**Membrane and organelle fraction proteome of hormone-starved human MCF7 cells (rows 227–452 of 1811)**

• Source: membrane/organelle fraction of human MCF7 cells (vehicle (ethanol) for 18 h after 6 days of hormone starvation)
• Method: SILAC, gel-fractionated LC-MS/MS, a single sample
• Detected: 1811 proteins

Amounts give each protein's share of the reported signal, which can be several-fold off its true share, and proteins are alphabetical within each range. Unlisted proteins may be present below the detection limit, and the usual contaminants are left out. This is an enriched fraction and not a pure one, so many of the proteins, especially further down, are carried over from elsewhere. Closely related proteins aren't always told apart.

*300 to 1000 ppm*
• ACAD9 | usual location: mitochondrion
• AFG3L2 | usual location: mitochondrion
• AGK | usual location: mitochondrion
• AK3 | usual location: mitochondrion
• ALDH6A1 | usual location: mitochondrion
• ANXA4 | usual location: zymogen granule membrane
• AP2A1 | usual location: cell membrane and membrane
• AP2B1 | usual location: cell membrane and membrane
• ARF4 | usual location: Golgi and membrane
• ARF6 | usual location: cytoplasm and cytosol
• ARPC2 | usual location: cytoplasm and cytoskeleton
• ARPC4 | usual location: cytoplasm and cytoskeleton
• ATP1B3 | usual location: apical cell membrane and basolateral cell membrane
• ATP2A2 | usual location: endoplasmic reticulum and sarcoplasmic reticulum membrane
• ATP2A3 | usual location: nucleus and endoplasmic reticulum
• ATP5F1D | usual location: mitochondrion
• ATP5MF | usual location: mitochondrion
• ATP5PF | usual location: mitochondrion
• B2M | usual location: secreted and cell surface
• BANF1 | usual location: nucleus and chromosome
• CAND1 | usual location: cytoplasm and nucleus
• CAPZB | usual location: cytoplasm and cytoskeleton
• CAT | usual location: peroxisome
• CD47 | usual location: cell membrane
• CERS2 | usual location: endoplasmic reticulum
• CHCHD3 | usual location: mitochondrion and cytoplasm
• CHP1 | usual location: nucleus and cytoplasm
• CISD1 | usual location: mitochondrion
• CKAP4 | usual location: endoplasmic reticulum and cell membrane
• CKAP5 | usual location: cytoplasm and cytoskeleton
• CLIC4 | usual location: cytoplasm and cytoskeleton
• CNPY2 | usual location: endoplasmic reticulum
• CSE1L | usual location: cytoplasm and nucleus
• CYB5B | usual location: mitochondrion
• CYB5R3 | usual location: endoplasmic reticulum and mitochondrion
• CYFIP1 | usual location: cytoplasm and perinuclear region
• DAD1 | usual location: endoplasmic reticulum
• DARS2 | usual location: mitochondrion
• DCXR | usual location: membrane
• DHCR7 | usual location: endoplasmic reticulum
• DHRS4 | usual location: peroxisome and nucleus
• DLAT | usual location: mitochondrion
• DLST | usual location: mitochondrion and nucleus
• EBP | usual location: endoplasmic reticulum and nucleus
• EEF1B2
• EEF2 | usual location: cytoplasm and nucleus
• EIF4A1/EIF4A2 | usual location: cytoplasm and perinuclear region
• EMC2 | usual location: endoplasmic reticulum
• ENO1 | usual location: cytoplasm and cell membrane
• EPCAM | usual location: lateral cell membrane and cell junction
• EPHX1 | usual location: microsome membrane and endoplasmic reticulum
• ERG28 | usual location: endoplasmic reticulum
• ERGIC1 | usual location: endoplasmic reticulum and Golgi
• ERLIN2 | usual location: endoplasmic reticulum
• ERMP1 | usual location: endoplasmic reticulum
• FEN1 | usual location: nucleus and nucleolus
• FH | usual location: mitochondrion and cytoplasm
• FKBP2 | usual location: endoplasmic reticulum
• FLOT1 | usual location: cell membrane and endosome
• GDPD3 | usual location: membrane and cytoplasm
• GNAI2/GNAI1 | usual location: cytoplasm and cytoskeleton
• GNAI3 | usual location: cytoplasm and cell membrane
• GNG5 | usual location: cell membrane
• GRPEL1 | usual location: mitochondrion
• H1-0 | usual location: nucleus and chromosome
• H1-10 | usual location: nucleus and chromosome
• HADH | usual location: mitochondrion
• HEXB | usual location: lysosome and cytoplasmic vesicle
• IDH3A | usual location: mitochondrion
• ITGA2 | usual location: membrane
• ITGA3 | usual location: cell membrane and cell projection
• KTN1 | usual location: endoplasmic reticulum
• LAMP1 | usual location: lysosome and endosome membrane
• LAMP2 | usual location: lysosome and endosome membrane
• LLGL2 | usual location: cytoplasm
• LMAN2 | usual location: endoplasmic reticulum and Golgi
• LMNB1 | usual location: nucleus
• LONP1 | usual location: mitochondrion
• MACROH2A1 | usual location: nucleus and chromosome
• MARCKS | usual location: cell membrane and cytoplasm
• MCCC2 | usual location: mitochondrion
• MESD | usual location: endoplasmic reticulum
• MLEC | usual location: endoplasmic reticulum
• MMAB | usual location: mitochondrion
• MMUT | usual location: mitochondrion and cytoplasm
• MRPL12 | usual location: mitochondrion
• MRPS34 | usual location: mitochondrion
• MRPS7 | usual location: mitochondrion
• MSH2 | usual location: nucleus and chromosome
• MT-ATP8 | usual location: mitochondrion
• NAPA | usual location: cell membrane
• NCKAP1 | usual location: cell membrane and cell projection
• NDUFA12 | usual location: mitochondrion
• NDUFA13 | usual location: mitochondrion and nucleus
• NDUFA9 | usual location: mitochondrion
• NDUFB9 | usual location: mitochondrion
• NDUFS2 | usual location: mitochondrion
• NDUFV2 | usual location: mitochondrion
• NHERF1 | usual location: cytoplasm and apical cell membrane
• NIPSNAP1 | usual location: mitochondrion
• NNT | usual location: mitochondrion
• NRAS | usual location: cell membrane and Golgi
• NSDHL | usual location: endoplasmic reticulum and lipid droplet
• NSF | usual location: cytoplasm
• NUP210 | usual location: nucleus and nuclear pore complex
• PAFAH1B3 | usual location: cytoplasm
• PCYOX1 | usual location: lysosome
• PDCD6IP | usual location: cytoplasm and cytosol
• PDHA1 | usual location: mitochondrion
• PDHB | usual location: mitochondrion
• PEX11B | usual location: peroxisome
• PFN1 | usual location: cytoplasm and cytoskeleton
• PGRMC1 | usual location: microsome membrane and smooth endoplasmic reticulum membrane
• PKM | usual location: cytoplasm and nucleus
• PPIC | usual location: cytoplasm
• PPP2R1A | usual location: cytoplasm and nucleus
• PPT1 | usual location: lysosome and secreted
• PRDX2 | usual location: cytoplasm
• PSAP | usual location: lysosome and secreted
• PXDN | usual location: secreted and extracellular space
• RAB10 | usual location: cytoplasmic vesicle membrane and Golgi
• RAB14 | usual location: recycling endosome and early endosome membrane
• RAB18 | usual location: endoplasmic reticulum and Golgi
• RAB21 | usual location: endoplasmic reticulum and Golgi
• RAB3D | usual location: cell membrane
• RAB8A | usual location: cell membrane and Golgi
• RALA | usual location: cell membrane and cleavage furrow
• RAN | usual location: nucleus and cytoplasm
• RAP1B/RAP1BL | usual location: cell membrane and cytoplasm
• RAP2C | usual location: cytoplasm and recycling endosome membrane
• REEP5 | usual location: endoplasmic reticulum and sarcoplasmic reticulum membrane
• RPL10A | usual location: cytoplasm
• RPL11 | usual location: nucleus and nucleolus
• RPL13 | usual location: cytoplasm
• RPL18 | usual location: cytoplasm and cytosol
• RPL7 | usual location: cytoplasm
• RPLP2
• RPN2 | usual location: endoplasmic reticulum
• RPS4X/RPS4Y2/RPS4Y1 | usual location: cytoplasm and nucleus
• RPS9 | usual location: cytoplasm and nucleus
• S100A10
• S100A11 | usual location: cytoplasm and nucleus
• S100A13 | usual location: cytoplasm and secreted
• SCCPDH
• SCP2 | usual location: peroxisome and cytoplasm
• SDHB | usual location: mitochondrion
• SEC11A | usual location: endoplasmic reticulum
• SEC61B | usual location: endoplasmic reticulum
• SEPTIN11 | usual location: cytoplasm and cytoskeleton
• SEPTIN2 | usual location: cytoplasm and cytoskeleton
• SFXN3 | usual location: mitochondrion
• SHMT2 | usual location: mitochondrion and cytoplasm
• SLC25A10 | usual location: mitochondrion
• SLIRP | usual location: mitochondrion and nucleus
• SMC2 | usual location: nucleus and cytoplasm
• SPCS2 | usual location: endoplasmic reticulum
• SPCS3 | usual location: endoplasmic reticulum
• SQOR | usual location: mitochondrion
• SRPRB | usual location: endoplasmic reticulum
• STOM | usual location: cell membrane and cytoplasm
• STT3A | usual location: endoplasmic reticulum
• STX4 | usual location: cell membrane and cell projection
• SUCLA2 | usual location: mitochondrion
• SUCLG2 | usual location: mitochondrion
• SYNGR2 | usual location: cytoplasmic vesicle membrane and cytoplasmic vesicle
• SYNJ2BP | usual location: mitochondrion
• TAGLN2
• TAOK3 | usual location: cytoplasm and cell membrane
• TECR | usual location: endoplasmic reticulum
• TFAM | usual location: mitochondrion
• TFRC | usual location: cell membrane and melanosome
• TMED2 | usual location: cytoplasmic vesicle membrane and cytoplasmic vesicle
• TMEM109 | usual location: nucleus and endoplasmic reticulum
• TMEM205 | usual location: membrane
• TMEM43 | usual location: endoplasmic reticulum and nucleus
• TOP2B | usual location: nucleus and nucleolus
• TPBG | usual location: cell membrane
• TPD52L2
• TPI1 | usual location: cytoplasm
• TPM4 | usual location: cytoplasm and cytoskeleton
• TSFM | usual location: mitochondrion
• TUBB4B/TUBB4A | usual location: cytoplasm and cytoskeleton
• TXNDC5 | usual location: endoplasmic reticulum
• VAPA | usual location: endoplasmic reticulum and cell membrane
• VDAC3 | usual location: mitochondrion and membrane

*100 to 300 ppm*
• ACAA2 | usual location: mitochondrion
• ACTR2 | usual location: cytoplasm and cytoskeleton
• ALDH4A1 | usual location: mitochondrion
• ATP1B1 | usual location: cell membrane and apical cell membrane
• BRI3BP | usual location: mitochondrion
• COX7A2 | usual location: mitochondrion
• CTTN | usual location: cytoplasm and cytoskeleton
• EMC3 | usual location: endoplasmic reticulum
• F11R | usual location: cell junction and tight junction
• FKBP11 | usual location: membrane
• GNA11 | usual location: cell membrane and cytoplasm
• GNG10 | usual location: cell membrane
• GTF2I | usual location: cytoplasm and nucleus
• HIBADH | usual location: mitochondrion
• KGD4 | usual location: mitochondrion
• L1CAM | usual location: cell membrane and cell projection
• MANF | usual location: secreted and endoplasmic reticulum
• MGST1 | usual location: endoplasmic reticulum and mitochondrion
• MSH6 | usual location: nucleus and chromosome
• MTHFD1 | usual location: cytoplasm
• NDUFA2 | usual location: mitochondrion
• NIPSNAP3A | usual location: cytoplasm and cytosol
• NME2/NME2P1 | usual location: cytoplasm and cell projection
• NME3 | usual location: mitochondrion and cytoplasm
• PCBP1 | usual location: nucleus and cytoplasm
• PGK1 | usual location: cytoplasm and cytosol
• PGRMC2 | usual location: membrane and nucleus
• PPP1CA | usual location: cytoplasm and nucleus
• RDH11 | usual location: endoplasmic reticulum
• RHOA | usual location: cell membrane and cytoplasm
• RMND1 | usual location: mitochondrion
• RPL7A | usual location: cytoplasm
• SFN | usual location: cytoplasm and nucleus
• SLC12A2 | usual location: basolateral cell membrane
• SLC25A6 | usual location: mitochondrion and membrane
• STXBP3 | usual location: cytoplasm and cytosol
• SUCLG1 | usual location: mitochondrion
• TACSTD2 | usual location: membrane
• TMED3 | usual location: endoplasmic reticulum and Golgi
• TOMM40 | usual location: mitochondrion
• UBE2N/UBE2NL | usual location: nucleus and cytoplasm